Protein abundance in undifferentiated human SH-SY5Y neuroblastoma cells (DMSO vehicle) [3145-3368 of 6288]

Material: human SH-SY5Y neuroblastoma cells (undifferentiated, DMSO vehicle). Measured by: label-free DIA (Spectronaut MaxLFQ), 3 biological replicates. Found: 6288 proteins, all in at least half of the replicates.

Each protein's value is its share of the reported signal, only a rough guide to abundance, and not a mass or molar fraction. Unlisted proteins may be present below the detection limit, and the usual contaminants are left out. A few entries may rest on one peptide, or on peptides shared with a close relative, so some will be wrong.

| gene | protein id | protein | share (ppm) | found in |
| --- | --- | --- | --- | --- |
| AHCYL1 | O43865 | S-adenosylhomocysteine hydrolase-like protein 1 | 14 | 3/3 |
| RABEP2 | Q9H5N1 | Rab GTPase-binding effector protein 2 | 14 | 3/3 |
| ERBIN | Q96RT1 | Erbin | 14 | 3/3 |
| XRN1 | Q8IZH2 | 5'-3' exoribonuclease 1 | 14 | 3/3 |
| PRRC2B | Q5JSZ5 | Protein PRRC2B | 14 | 3/3 |
| LRRC41 | Q15345 | Leucine-rich repeat-containing protein 41 | 14 | 3/3 |
| PUDP | Q08623 | Pseudouridine-5'-phosphatase | 14 | 3/3 |
| CCZ1B/CCZ1 | P86790 | Vacuolar fusion protein CCZ1 homolog B | 14 | 3/3 |
| IGSF8 | Q969P0 | Immunoglobulin superfamily member 8 | 14 | 3/3 |
| CLPTM1L | Q96KA5 | Lipid scramblase CLPTM1L | 14 | 3/3 |
| PML | P29590 | Protein PML | 14 | 3/3 |
| DYNLL1/DYNLL2 | P63167 | Dynein light chain 1, cytoplasmic | 14 | 3/3 |
| SBF1 | O95248 | Myotubularin-related protein 5 | 14 | 3/3 |
| RABGAP1L | A0A804HKD7 | Isoform of Q5R372, Rab GTPase-activating protein 1-like | 14 | 3/3 |
| SLC30A1 | Q9Y6M5 | Proton-coupled zinc antiporter SLC30A1 | 14 | 3/3 |
| OTULIN | Q96BN8 | Ubiquitin thioesterase otulin | 13 | 3/3 |
| SETD7 | Q8WTS6 | Histone-lysine N-methyltransferase SETD7 | 13 | 3/3 |
| SLBP | Q14493 | Histone RNA hairpin-binding protein | 13 | 3/3 |
| CCDC93 | Q567U6 | Coiled-coil domain-containing protein 93 | 13 | 3/3 |
| FAM133B/FAM133A | Q5BKY9 | Protein FAM133B | 13 | 3/3 |
| MORF4L2 | Q15014 | Mortality factor 4-like protein 2 | 13 | 3/3 |
| USP4 | Q13107 | Ubiquitin carboxyl-terminal hydrolase 4 | 13 | 3/3 |
| LACTB2 | Q53H82 | Endoribonuclease LACTB2 | 13 | 3/3 |
| PNPLA6 | Q8IY17 | Patatin-like phospholipase domain-containing protein 6 | 13 | 3/3 |
| PAK1IP1 | Q9NWT1 | p21-activated protein kinase-interacting protein 1 | 13 | 3/3 |
| PAXBP1 | Q9Y5B6 | PAX3- and PAX7-binding protein 1 | 13 | 3/3 |
| PBXIP1 | Q96AQ6 | Pre-B-cell leukemia transcription factor-interacting protein 1 | 13 | 3/3 |
| NDE1 | Q9NXR1 | Nuclear distribution protein nudE homolog 1 | 13 | 3/3 |
| ANAPC2 | Q9UJX6 | Anaphase-promoting complex subunit 2 | 13 | 3/3 |
| PURA | Q00577 | Transcriptional activator protein Pur-alpha | 13 | 3/3 |
| KMT2A | Q03164 | Histone-lysine N-methyltransferase 2A | 13 | 3/3 |
| CD2AP | Q9Y5K6 | CD2-associated protein | 13 | 3/3 |
| SYNJ2BP-COX16 | A0A087WYV9 | SYNJ2BP-COX16 readthrough, Cytochrome c oxidase assembly protein COX16 homolog, mitochondrial | 13 | 3/3 |
| CNN2 | Q99439 | Calponin-2 | 13 | 3/3 |
| UNG | P13051 | Uracil-DNA glycosylase | 13 | 3/3 |
| PTPN9 | P43378 | Tyrosine-protein phosphatase non-receptor type 9 | 13 | 3/3 |
| SUZ12 | Q15022 | Polycomb protein SUZ12 | 13 | 3/3 |
| ATG4B | Q9Y4P1 | Cysteine protease ATG4B | 13 | 3/3 |
| STMN2 | Q93045 | Stathmin-2 | 13 | 3/3 |
| RPAP1 | Q9BWH6 | RNA polymerase II-associated protein 1 | 13 | 3/3 |
| TTI1 | O43156 | TELO2-interacting protein 1 homolog | 13 | 3/3 |
| STARD3NL | O95772 | STARD3 N-terminal-like protein | 13 | 3/3 |
| GBE1 | Q04446 | 1,4-alpha-glucan-branching enzyme | 13 | 3/3 |
| POLR1E | Q9GZS1 | DNA-directed RNA polymerase I subunit RPA49 | 13 | 3/3 |
| STAT5B | P51692 | Signal transducer and activator of transcription 5B | 13 | 3/3 |
| ABCB7 | O75027 | Iron-sulfur clusters transporter ABCB7, mitochondrial | 13 | 3/3 |
| ILVBL | A1L0T0 | 2-hydroxyacyl-CoA lyase 2 | 13 | 3/3 |
| DPP9 | Q86TI2 | Dipeptidyl peptidase 9 | 13 | 3/3 |
| SPTLC2 | O15270 | Serine palmitoyltransferase 2 | 13 | 3/3 |
| UBE2C | O00762 | Ubiquitin-conjugating enzyme E2 C | 13 | 3/3 |
| SH3GLB1 | Q9Y371 | Endophilin-B1 | 13 | 3/3 |
| ANKS1A | Q92625 | Ankyrin repeat and SAM domain-containing protein 1A | 13 | 3/3 |
| STX8 | Q9UNK0 | Syntaxin-8 | 13 | 3/3 |
| METTL1 | Q9UBP6 | tRNA (guanine-N(7)-)-methyltransferase | 13 | 3/3 |
| PCLAF | Q15004 | PCNA-associated factor | 13 | 3/3 |
| GCC2 | Q8IWJ2 | GRIP and coiled-coil domain-containing protein 2 | 13 | 3/3 |
| MGME1 | Q9BQP7 | Mitochondrial genome maintenance exonuclease 1 | 13 | 3/3 |
| LAMC1 | P11047 | Laminin subunit gamma-1 | 13 | 3/3 |
| ARFGAP1 | Q8N6T3 | ADP-ribosylation factor GTPase-activating protein 1 | 13 | 3/3 |
| TRUB1 | Q8WWH5 | Pseudouridylate synthase TRUB1 | 13 | 3/3 |
| OGFOD3 | Q6PK18 | 2-oxoglutarate and iron-dependent oxygenase domain-containing protein 3 | 13 | 3/3 |
| GSK3A | P49840 | Glycogen synthase kinase-3 alpha | 13 | 3/3 |
| CCDC86 | Q9H6F5 | Coiled-coil domain-containing protein 86 | 13 | 3/3 |
| SETD1A | O15047 | Histone-lysine N-methyltransferase SETD1A | 13 | 3/3 |
| ALG1 | Q9BT22 | Chitobiosyldiphosphodolichol beta-mannosyltransferase | 13 | 3/3 |
| DOCK5 | Q9H7D0 | Dedicator of cytokinesis protein 5 | 13 | 3/3 |
| AKAP13 | Q12802 | A-kinase anchor protein 13 | 13 | 3/3 |
| RABL3 | Q5HYI8 | Rab-like protein 3 | 13 | 3/3 |
| NCDN | Q9UBB6 | Neurochondrin | 13 | 3/3 |
| MEAF6 | Q9HAF1 | Chromatin modification-related protein MEAF6 | 13 | 3/3 |
| STK3 | Q13188 | Serine/threonine-protein kinase 3 | 13 | 3/3 |
| HAND2 | P61296 | Heart- and neural crest derivatives-expressed protein 2 | 13 | 3/3 |
| LRCH3 | Q96II8 | DISP complex protein LRCH3 | 13 | 3/3 |
| MRPL4 | Q9BYD3 | Large ribosomal subunit protein uL4m | 13 | 3/3 |
| IAH1 | Q2TAA2 | Isoamyl acetate-hydrolyzing esterase 1 homolog | 13 | 3/3 |
| GINS4 | Q9BRT9 | DNA replication complex GINS protein SLD5 | 13 | 3/3 |
| KLC4 | Q9NSK0 | Kinesin light chain 4 | 13 | 3/3 |
| PELO | Q9BRX2 | Protein pelota homolog | 13 | 3/3 |
| DHPS | P49366 | Deoxyhypusine synthase | 13 | 3/3 |
| NUB1 | Q9Y5A7 | NEDD8 ultimate buster 1 | 13 | 3/3 |
| RPS23 | P62266 | Small ribosomal subunit protein uS12 | 13 | 3/3 |
| TOM1L1 | O75674 | TOM1-like protein 1 | 13 | 3/3 |
| SLC25A15 | Q9Y619 | Mitochondrial ornithine transporter 1 | 13 | 3/3 |
| RWDD4 | Q6NW29 | RWD domain-containing protein 4 | 13 | 3/3 |
| DLGAP5 | Q15398 | Disks large-associated protein 5 | 13 | 3/3 |
| KIFAP3 | Q92845 | Kinesin-associated protein 3 | 13 | 3/3 |
| NRBP1 | F8W6G1 | Isoform of Q9UHY1, Nuclear receptor-binding protein | 13 | 3/3 |
| XPC | Q01831 | DNA repair protein complementing XP-C cells | 13 | 3/3 |
| MRPL15 | Q9P015 | Large ribosomal subunit protein uL15m | 13 | 3/3 |
| COMMD3-BMI1 | R4GMX3 | COMMD3-BMI1 readthrough, COMMD3-BMI1 readthrough | 13 | 3/3 |
| PRRT4 | C9JH25 | Proline-rich transmembrane protein 4 | 13 | 3/3 |
| STRN3 | Q13033 | Striatin-3 | 13 | 3/3 |
| DYNLT1 | P63172 | Dynein light chain Tctex-type 1 | 13 | 3/3 |
| RPS27L | Q71UM5 | Ribosomal protein eS27-like | 13 | 3/3 |
| TLK2 | Q86UE8 | Serine/threonine-protein kinase tousled-like 2 | 13 | 3/3 |
| NUDT16 | Q96DE0 | U8 snoRNA-decapping enzyme | 13 | 3/3 |
| CMTM4 | Q8IZR5 | CKLF-like MARVEL transmembrane domain-containing protein 4 | 12 | 3/3 |
| TRIM65 | Q6PJ69 | E3 ubiquitin-protein ligase TRIM65 | 12 | 3/3 |
| PHC1 | P78364 | Polyhomeotic-like protein 1 | 12 | 3/3 |
| HECTD3 | Q5T447 | E3 ubiquitin-protein ligase HECTD3 | 12 | 3/3 |
| EML1 | O00423 | Echinoderm microtubule-associated protein-like 1 | 12 | 3/3 |
| TMEM214 | Q6NUQ4 | Transmembrane protein 214 | 12 | 3/3 |
| NFIC | P08651 | Nuclear factor 1 C-type | 12 | 3/3 |
| LYAR | Q9NX58 | Cell growth-regulating nucleolar protein | 12 | 3/3 |
| SMARCD3 | Q6STE5 | SWI/SNF-related matrix-associated actin-dependent regulator of chromatin subfamily D member 3 | 12 | 3/3 |
| NDUFAF1 | Q9Y375 | Complex I intermediate-associated protein 30, mitochondrial | 12 | 3/3 |
| PIK3C2A | O00443 | Phosphatidylinositol 4-phosphate 3-kinase C2 domain-containing subunit alpha | 12 | 3/3 |
| LRCH2 | Q5VUJ6 | Leucine-rich repeat and calponin homology domain-containing protein 2 | 12 | 3/3 |
| XXYLT1 | Q8NBI6 | Xyloside xylosyltransferase 1 | 12 | 3/3 |
| CFAP298 | P57076 | Cilia- and flagella-associated protein 298 | 12 | 3/3 |
| RING1 | Q06587 | E3 ubiquitin-protein ligase RING1 | 12 | 3/3 |
| GEMIN7 | Q9H840 | Gem-associated protein 7 | 12 | 3/3 |
| PPAN | Q9NQ55 | Suppressor of SWI4 1 homolog | 12 | 3/3 |
| SHPK | Q9UHJ6 | Sedoheptulokinase | 12 | 3/3 |
| INTS6 | Q9UL03 | Integrator complex subunit 6 | 12 | 3/3 |
| BCAT2 | O15382 | Branched-chain-amino-acid aminotransferase, mitochondrial | 12 | 3/3 |
| GFM2 | Q969S9 | Ribosome-releasing factor 2, mitochondrial | 12 | 3/3 |
| NCOR2 | C9J0Q5 | Isoform of Q9Y618, Nuclear receptor corepressor 2 | 12 | 3/3 |
| ACAD8 | Q9UKU7 | Isobutyryl-CoA dehydrogenase, mitochondrial | 12 | 3/3 |
| ERLIN1 | O75477 | Erlin-1 | 12 | 3/3 |
| NFKB1 | P19838 | Nuclear factor NF-kappa-B p105 subunit | 12 | 3/3 |
| PIGS | Q96S52 | GPI-anchor transamidase component PIGS | 12 | 3/3 |
| SCRN2 | Q96FV2 | Secernin-2 | 12 | 3/3 |
| PIH1D1 | Q9NWS0 | PIH1 domain-containing protein 1 | 12 | 3/3 |
| EHBP1L1 | Q8N3D4 | EH domain-binding protein 1-like protein 1 | 12 | 3/3 |
| RABIF | P47224 | Guanine nucleotide exchange factor MSS4 | 12 | 3/3 |
| INTS12 | Q96CB8 | Integrator complex subunit 12 | 12 | 3/3 |
| CD81 | P60033 | CD81 antigen | 12 | 3/3 |
| STRN | O43815 | Striatin | 12 | 3/3 |
| PPP4R1 | Q8TF05 | Serine/threonine-protein phosphatase 4 regulatory subunit 1 | 12 | 3/3 |
| AP1G2 | O75843 | AP-1 complex subunit gamma-like 2 | 12 | 3/3 |
| NBN | O60934 | Nibrin | 12 | 3/3 |
| CHRAC1 | Q9NRG0 | Chromatin accessibility complex protein 1 | 12 | 3/3 |
| URB1 | O60287 | Nucleolar pre-ribosomal-associated protein 1 | 12 | 3/3 |
| ZNF609 | O15014 | Zinc finger protein 609 | 12 | 3/3 |
| TAF7 | Q15545 | Transcription initiation factor TFIID subunit 7 | 12 | 3/3 |
| FAM114A2 | Q9NRY5 | Protein FAM114A2 | 12 | 3/3 |
| EPB41L1 | Q9H4G0 | Band 4.1-like protein 1 | 12 | 3/3 |
| TSC1 | Q92574 | Hamartin | 12 | 3/3 |
| TCF3 | P15923 | Transcription factor E2-alpha | 12 | 3/3 |
| AGFG1 | P52594 | Arf-GAP domain and FG repeat-containing protein 1 | 12 | 3/3 |
| C8orf33 | Q9H7E9 | UPF0488 protein C8orf33 | 12 | 3/3 |
| MPZL1 | O95297 | Myelin protein zero-like protein 1 | 12 | 3/3 |
| PPP1R13B | Q96KQ4 | Apoptosis-stimulating of p53 protein 1 | 12 | 3/3 |
| DMAC2L | Q99766 | ATP synthase subunit s, mitochondrial | 12 | 3/3 |
| TBC1D24 | Q9ULP9 | TBC1 domain family member 24 | 12 | 3/3 |
| INTS14 | Q96SY0 | Integrator complex subunit 14 | 12 | 3/3 |
| HEATR5A | Q86XA9 | HEAT repeat-containing protein 5A | 12 | 3/3 |
| LGALS3 | P17931 | Galectin-3 | 12 | 3/3 |
| ZNF830 | Q96NB3 | Zinc finger protein 830 | 12 | 3/3 |
| PSEN2 | P49810 | Presenilin-2 | 12 | 3/3 |
| TIA1 | P31483 | Cytotoxic granule associated RNA binding protein TIA1 | 12 | 3/3 |
| FBXO22 | Q8NEZ5 | F-box only protein 22 | 12 | 3/3 |
| MGAT2 | Q10469 | Alpha-1,6-mannosyl-glycoprotein 2-beta-N-acetylglucosaminyltransferase | 12 | 3/3 |
| BCL7C | Q8WUZ0 | B-cell CLL/lymphoma 7 protein family member C | 12 | 3/3 |
| PCID2 | Q5JVF3 | PCI domain-containing protein 2 | 12 | 3/3 |
| BCHE | P06276 | Cholinesterase | 12 | 3/3 |
| C5orf24 | Q7Z6I8 | UPF0461 protein C5orf24 | 12 | 3/3 |
| RPUSD2 | Q8IZ73 | Pseudouridylate synthase RPUSD2 | 12 | 3/3 |
| CDKAL1 | Q5VV42 | Threonylcarbamoyladenosine tRNA methylthiotransferase | 12 | 3/3 |
| TDP2 | O95551 | Tyrosyl-DNA phosphodiesterase 2 | 12 | 3/3 |
| DCTN4 | Q9UJW0 | Dynactin subunit 4 | 12 | 3/3 |
| VPS52 | Q8N1B4 | Vacuolar protein sorting-associated protein 52 homolog | 12 | 3/3 |
| STRA6 | Q9BX79 | Receptor for retinol uptake STRA6 | 12 | 3/3 |
| MFN2 | O95140 | Mitofusin-2 | 12 | 3/3 |
| PIGT | Q969N2 | GPI-anchor transamidase component PIGT | 12 | 3/3 |
| NPC2 | P61916 | NPC intracellular cholesterol transporter 2 | 12 | 2/3 |
| NDUFS6 | O75380 | NADH dehydrogenase [ubiquinone] iron-sulfur protein 6, mitochondrial | 12 | 3/3 |
| CBLL1 | Q75N03 | E3 ubiquitin-protein ligase Hakai | 12 | 3/3 |
| MMS19 | Q96T76 | MMS19 nucleotide excision repair protein homolog | 12 | 3/3 |
| RPS26 | P62854 | Small ribosomal subunit protein eS26 | 12 | 3/3 |
| TTC23L | Q6PF05 | Tetratricopeptide repeat protein 23-like | 12 | 3/3 |
| ELMO1 | Q92556 | Engulfment and cell motility protein 1 | 12 | 3/3 |
| RTF2 | Q9BY42 | Replication termination factor 2 | 12 | 3/3 |
| CNIH4 | Q9P003 | Protein cornichon homolog 4 | 12 | 3/3 |
| RPP30 | P78346 | Ribonuclease P protein subunit p30 | 12 | 3/3 |
| FADS2 | O95864 | Acyl-CoA 6-desaturase | 12 | 3/3 |
| RABGGTB | P53611 | Geranylgeranyl transferase type-2 subunit beta | 12 | 3/3 |
| PTAR1 | Q7Z6K3 | Protein prenyltransferase alpha subunit repeat-containing protein 1 | 12 | 2/3 |
| TMEM35A | Q53FP2 | Novel acetylcholine receptor chaperone | 12 | 3/3 |
| FILIP1L | Q4L180 | Filamin A-interacting protein 1-like | 12 | 3/3 |
| STX18 | Q9P2W9 | Syntaxin-18 | 12 | 3/3 |
| MTMR9 | Q96QG7 | Myotubularin-related protein 9 | 12 | 3/3 |
| ATG3 | Q9NT62 | Ubiquitin-like-conjugating enzyme ATG3 | 12 | 3/3 |
| FAM32A | Q9Y421 | Protein FAM32A | 12 | 3/3 |
| NKIRAS2 | Q9NYR9 | NF-kappa-B inhibitor-interacting Ras-like protein 2 | 12 | 3/3 |
| CEP97 | Q8IW35 | Centrosomal protein of 97 kDa | 12 | 3/3 |
| COMMD9 | Q9P000 | COMM domain-containing protein 9 | 12 | 3/3 |
| UBAP2 | Q5T6F2 | Ubiquitin-associated protein 2 | 12 | 3/3 |
| HAUS5 | O94927 | HAUS augmin-like complex subunit 5 | 12 | 3/3 |
| GPATCH8 | Q9UKJ3 | G patch domain-containing protein 8 | 12 | 3/3 |
| C1D | Q13901 | Nuclear nucleic acid-binding protein C1D | 12 | 3/3 |
| NCAPD3 | P42695 | Condensin-2 complex subunit D3 | 12 | 3/3 |
| CENPB | P07199 | Major centromere autoantigen B | 12 | 3/3 |
| DUSP3 | P51452 | Dual specificity protein phosphatase 3 | 12 | 3/3 |
| BCR | P11274 | Breakpoint cluster region protein | 12 | 3/3 |
| CMSS1 | Q9BQ75 | Protein CMSS1 | 12 | 3/3 |
| INIP | Q9NRY2 | SOSS complex subunit C | 12 | 3/3 |
| HAUS8 | Q9BT25 | HAUS augmin-like complex subunit 8 | 12 | 3/3 |
| ALKBH4 | Q9NXW9 | Alpha-ketoglutarate-dependent dioxygenase alkB homolog 4 | 12 | 3/3 |
| GGA2 | Q9UJY4 | ADP-ribosylation factor-binding protein GGA2 | 12 | 3/3 |
| PPP1R10 | Q96QC0 | Serine/threonine-protein phosphatase 1 regulatory subunit 10 | 12 | 3/3 |
| RAB29 | O14966 | Ras-related protein Rab-7L1 | 11 | 3/3 |
| CCDC9 | A0A2R8Y4Z8 | Isoform of Q9Y3X0, Coiled-coil domain-containing protein 9 | 11 | 3/3 |
| NR2C2 | P49116 | Nuclear receptor subfamily 2 group C member 2 | 11 | 3/3 |
| MEIS1 | O00470 | Homeobox protein Meis1 | 11 | 3/3 |
| ISOC2 | Q96AB3 | Isochorismatase domain-containing protein 2 | 11 | 3/3 |
| POU2F1 | P14859 | POU domain, class 2, transcription factor 1 | 11 | 3/3 |
| RPP25 | Q9BUL9 | Ribonuclease P protein subunit p25 | 11 | 3/3 |
| COA7 | Q96BR5 | Cytochrome c oxidase assembly factor 7 | 11 | 3/3 |
| HDAC6 | Q9UBN7 | Protein deacetylase HDAC6 | 11 | 3/3 |
| FMC1 | Q96HJ9 | Protein FMC1 homolog | 11 | 3/3 |
| AAGAB | Q6PD74 | Alpha- and gamma-adaptin-binding protein p34 | 11 | 3/3 |
| NEDD4L | Q96PU5 | E3 ubiquitin-protein ligase NEDD4-like | 11 | 3/3 |
| TBC1D9B | Q66K14 | TBC1 domain family member 9B | 11 | 3/3 |
| TAB1 | Q15750 | TGF-beta-activated kinase 1 and MAP3K7-binding protein 1 | 11 | 3/3 |
| HCCS | P53701 | Holocytochrome c-type synthase | 11 | 3/3 |
| WDR55 | Q9H6Y2 | WD repeat-containing protein 55 | 11 | 3/3 |
| UBE2H | P62256 | Ubiquitin-conjugating enzyme E2 H | 11 | 3/3 |
| GTPBP10 | A4D1E9 | GTP-binding protein 10 | 11 | 3/3 |
| ZNF462 | Q96JM2 | Zinc finger protein 462 | 11 | 3/3 |
| TMEM9 | Q9P0T7 | Proton-transporting V-type ATPase complex assembly regulator TMEM9 | 11 | 3/3 |
| MCM3AP | O60318 | Germinal-center associated nuclear protein | 11 | 3/3 |
| CD276 | Q5ZPR3 | CD276 antigen | 11 | 3/3 |